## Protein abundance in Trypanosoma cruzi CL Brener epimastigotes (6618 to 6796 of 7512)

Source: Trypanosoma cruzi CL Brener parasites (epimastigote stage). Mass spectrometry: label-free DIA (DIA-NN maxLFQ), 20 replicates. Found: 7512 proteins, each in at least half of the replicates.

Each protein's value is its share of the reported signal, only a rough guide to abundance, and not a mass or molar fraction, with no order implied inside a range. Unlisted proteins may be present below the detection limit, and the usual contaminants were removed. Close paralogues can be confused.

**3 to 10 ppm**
gene,protein
Tc00.1047053407477.44,Uncharacterized protein
Tc00.1047053439125.10,"Peptide chain release factor 1, putative"
Tc00.1047053446325.9,"Retrotransposon hot spot (RHS) protein, putative"
Tc00.1047053452039.9,Uncharacterized protein
Tc00.1047053462545.9,"Dispersed gene family protein 1 (DGF-1), putative"
Tc00.1047053503431.70,Uncharacterized protein
Tc00.1047053503565.10,FH2 domain-containing protein
Tc00.1047053503565.20,Uncharacterized protein
Tc00.1047053503583.80,protein-tyrosine-phosphatase
Tc00.1047053503599.20,RRM domain-containing protein
Tc00.1047053503627.9,Uncharacterized protein
Tc00.1047053503651.4,Uncharacterized protein
Tc00.1047053503745.20,Cleft lip and palate transmembrane protein 1 (CLPTM1)
Tc00.1047053503879.60,TAP42-like family
Tc00.1047053503893.130,"Multidrug resistance protein, MATE family"
Tc00.1047053503955.89,Uncharacterized protein
Tc00.1047053503957.10,"Trans-sialidase, putative"
Tc00.1047053504059.30,Uncharacterized protein
Tc00.1047053504071.70,LMBR1-like membrane protein
Tc00.1047053504105.40,Conserved oligomeric Golgi complex subunit 6
Tc00.1047053504137.20,NERD domain-containing protein
Tc00.1047053504157.20,beta-ketoacyl-[acyl-carrier-protein] synthase I
Tc00.1047053504159.60,Uncharacterized protein
Tc00.1047053504217.4,Uncharacterized protein
Tc00.1047053504231.20,Dymeclin
Tc00.1047053504797.130,CWF21 domain-containing protein
Tc00.1047053505807.200,Uncharacterized protein
Tc00.1047053505941.30,ABC1 atypical kinase-like domain-containing protein
Tc00.1047053506007.30,U2A'/phosphoprotein 32 family A C-terminal domain-containing protein
Tc00.1047053506127.120,ABC transporter domain-containing protein
Tc00.1047053506181.20,Uncharacterized protein
Tc00.1047053506203.40,Trafficking protein particle complex subunit 10
Tc00.1047053506205.30,HpcH/HpaI aldolase/citrate lyase domain-containing protein
Tc00.1047053506207.20,Uncharacterized protein
Tc00.1047053506211.100,"Sarcoplasmic reticulum glycoprotein, putative"
Tc00.1047053506223.120,non-specific serine/threonine protein kinase
Tc00.1047053506241.80,Probable ubiquitin carboxyl-terminal hydrolase MINDY-4
Tc00.1047053506247.20,Uncharacterized protein
Tc00.1047053506247.470,Uncharacterized protein
Tc00.1047053506287.9,C2H2-type domain-containing protein
Tc00.1047053506289.70,Uncharacterized protein
Tc00.1047053506317.20,Uncharacterized protein
Tc00.1047053506323.30,"Retrotransposon hot spot (RHS) protein, putative"
Tc00.1047053506337.120,Small acidic protein
Tc00.1047053506337.40,"Glycosyl transferase-like protein, putative"
Tc00.1047053506355.110,Vacuolar protein sorting-associated protein 54 C-terminal domain-containing protein
Tc00.1047053506355.120,3-hydroxyacyl-CoA dehydrogenase C-terminal domain-containing protein
Tc00.1047053506405.40,Uncharacterized protein
Tc00.1047053506409.230,Methyltransferase small domain-containing protein
Tc00.1047053506493.30,Uncharacterized protein
Tc00.1047053506513.180,Uncharacterized protein
Tc00.1047053506625.220,Uncharacterized protein
Tc00.1047053506627.90,Glycosyltransferase 61 catalytic domain-containing protein
Tc00.1047053506681.10,"RNA-binding protein, putative"
Tc00.1047053506727.90,3-hydroxyisobutyryl-CoA hydrolase
Tc00.1047053506755.70,Uncharacterized protein
Tc00.1047053506773.180,"Chromatin binding protein, putative"
Tc00.1047053506801.100,SET domain-containing protein
Tc00.1047053506835.90,Dynein heavy chain region D6 P-loop domain-containing protein
Tc00.1047053506869.54,EF-hand domain-containing protein
Tc00.1047053506885.60,Uncharacterized protein
Tc00.1047053506915.10,B30.2/SPRY domain-containing protein
Tc00.1047053506925.210,PH domain-containing protein
Tc00.1047053506941.130,SET domain-containing protein
Tc00.1047053506943.120,KRR1 small subunit processome component
Tc00.1047053506957.130,Phospholipid/glycerol acyltransferase domain-containing protein
Tc00.1047053507001.60,Uncharacterized protein
Tc00.1047053507087.60,Membrane transporter protein
Tc00.1047053507089.200,Chloride channel protein
Tc00.1047053507093.330,protein-tyrosine-phosphatase
Tc00.1047053507159.20,Uncharacterized protein
Tc00.1047053507297.30,"Metacaspase, putative"
Tc00.1047053507509.80,PPPDE domain-containing protein
Tc00.1047053507527.30,DNA replication licensing factor MCM6
Tc00.1047053507669.14,Leucine-rich repeat protein (LRRP)
Tc00.1047053507793.50,Uncharacterized protein
Tc00.1047053507809.130,Basal body protein
Tc00.1047053507811.40,ASCH domain-containing protein
Tc00.1047053507849.40,Uncharacterized protein
Tc00.1047053507849.60,Centrosomal protein of 162 kDa
Tc00.1047053507941.70,Centrosomal protein CEP104 N-terminal domain-containing protein
Tc00.1047053507949.210,"Trans-sialidase, putative"
Tc00.1047053507963.90,Uncharacterized protein
Tc00.1047053507969.30,Phosphatidic acid phosphatase type 2/haloperoxidase domain-containing protein
Tc00.1047053507979.40,Uncharacterized protein
Tc00.1047053508153.840,Mitochondrial import inner membrane translocase subunit TIM50
Tc00.1047053508175.170,Uncharacterized protein
Tc00.1047053508181.120,Uncharacterized protein
Tc00.1047053508265.70,Uncharacterized protein
Tc00.1047053508273.40,Uncharacterized protein
Tc00.1047053508317.40,Uncharacterized protein
Tc00.1047053508375.70,Uncharacterized protein
Tc00.1047053508387.100,"Ubiquitin-conjugating enzyme, putative"
Tc00.1047053508387.170,"Double-strand-break repair protein rad21 homolog, putative"
Tc00.1047053508439.10,TatD related DNase
Tc00.1047053508479.210,Uncharacterized protein
Tc00.1047053508625.140,SAP domain-containing protein
Tc00.1047053508647.110,Archaic Translocase of outer membrane 14 kDa subunit
Tc00.1047053508647.140,DNA replication licensing factor MCM5
Tc00.1047053508665.40,Uncharacterized protein
Tc00.1047053508737.170,Uncharacterized protein
Tc00.1047053508741.350,SRP9 domain-containing protein
Tc00.1047053508799.20,"Chromatin binding protein, putative"
Tc00.1047053508831.66,C3H1-type domain-containing protein
Tc00.1047053508839.60,ADP-ribosylation factor-like protein 6
Tc00.1047053508851.170,DNA topoisomerase
Tc00.1047053508909.240,Kinesin
Tc00.1047053508951.29,"Actin-like protein, putative"
Tc00.1047053508973.90,Present in the outer mitochondrial membrane proteome 38
Tc00.1047053509023.100,Vacuolar transporter chaperone 4
Tc00.1047053509029.150,Uncharacterized protein
Tc00.1047053509033.40,Uncharacterized protein
Tc00.1047053509047.20,Uncharacterized protein
Tc00.1047053509051.50,Uncharacterized protein
Tc00.1047053509065.90,DUF2817 domain-containing protein
Tc00.1047053509451.50,GATOR2 complex protein MIO zinc-ribbon like domain-containing protein
Tc00.1047053509533.10,"Trans-sialidase, putative"
Tc00.1047053509597.4,Geranylgeranyl transferase type II subunit beta
Tc00.1047053509791.10,Uncharacterized protein
Tc00.1047053509801.20,Uncharacterized protein
Tc00.1047053509877.70,Phosducin domain-containing protein
Tc00.1047053509965.20,NadR/Ttd14 AAA domain-containing protein
Tc00.1047053509965.50,Uncharacterized protein
Tc00.1047053510029.50,Uncharacterized protein
Tc00.1047053510053.70,tRNA-dihydrouridine(47) synthase [NAD(P)(+)]
Tc00.1047053510101.80,RNA-binding protein
Tc00.1047053510127.60,Rhodanese domain-containing protein
Tc00.1047053510155.200,C2H2-type domain-containing protein
Tc00.1047053510187.360,UDENN domain-containing protein
Tc00.1047053510225.20,Protein phosphatase
Tc00.1047053510303.60,Fe2OG dioxygenase domain-containing protein
Tc00.1047053510305.70,Uncharacterized protein
Tc00.1047053510329.190,Uncharacterized protein
Tc00.1047053510353.20,Guanylate cyclase domain-containing protein
Tc00.1047053510357.60,Uncharacterized protein
Tc00.1047053510359.220,Uncharacterized protein
Tc00.1047053510421.200,Cilia- and flagella-associated protein 251
Tc00.1047053510421.260,Acyltransferase
Tc00.1047053510421.310,Leucine-rich repeat protein (LRRP)
Tc00.1047053510509.20,G domain-containing protein
Tc00.1047053510517.100,Uncharacterized protein
Tc00.1047053510525.100,Histone H2A
Tc00.1047053510543.70,"Trans-sialidase, putative"
Tc00.1047053510599.40,Uncharacterized protein
Tc00.1047053510659.4,Uncharacterized protein
Tc00.1047053510691.20,Uncharacterized protein
Tc00.1047053510759.70,Uncharacterized protein
Tc00.1047053510769.100,SH3 domain-containing protein
Tc00.1047053510901.70,RNA-editing substrate-binding complex 7 protein domain-containing protein
Tc00.1047053510941.6,DDRGK domain-containing protein 1
Tc00.1047053510983.19,"Retrotransposon hot spot (RHS) protein, putative"
Tc00.1047053511003.80,UBP-type domain-containing protein
Tc00.1047053511031.49,Importin N-terminal domain-containing protein
Tc00.1047053511043.10,Uncharacterized protein
Tc00.1047053511111.30,C5orf34-like C-terminal domain-containing protein
Tc00.1047053511127.260,"DNA photolyase, putative"
Tc00.1047053511151.70,Uncharacterized protein
Tc00.1047053511163.20,"Protein kinase, putative"
Tc00.1047053511181.80,threonine--tRNA ligase
Tc00.1047053511211.230,Uncharacterized protein
Tc00.1047053511215.10,Uncharacterized protein
Tc00.1047053511261.60,Uncharacterized protein
Tc00.1047053511285.4,Anaphase-promoting complex subunit 4 WD40 domain-containing protein
Tc00.1047053511289.40,C-type lectin domain-containing protein
Tc00.1047053511303.90,RNA cytidine acetyltransferase
Tc00.1047053511365.10,Cleavage stimulation factor 50 kDa subunit
Tc00.1047053511517.20,Translin-associated factor X-interacting protein 1 N-terminal domain-containing protein
Tc00.1047053511585.150,C2 domain-containing protein
Tc00.1047053511621.110,mitogen-activated protein kinase kinase
Tc00.1047053511725.100,"Phosphatidylinositol-4-phosphate 5-kinase, putative"
Tc00.1047053511727.260,"Cyclin 9, putative"
Tc00.1047053511729.9,"Calmodulin, putative"
Tc00.1047053511737.50,Leucine-rich repeat protein (LRRP)
Tc00.1047053511751.80,Uncharacterized protein
Tc00.1047053511761.50,Cation/H+ exchanger transmembrane domain-containing protein
Tc00.1047053511807.130,C3H1-type domain-containing protein
Tc00.1047053511879.9,Uncharacterized protein
Tc00.1047053511895.60,Uncharacterized protein
Tc00.1047053511907.300,"DNA repair and transcription factor protein, putative"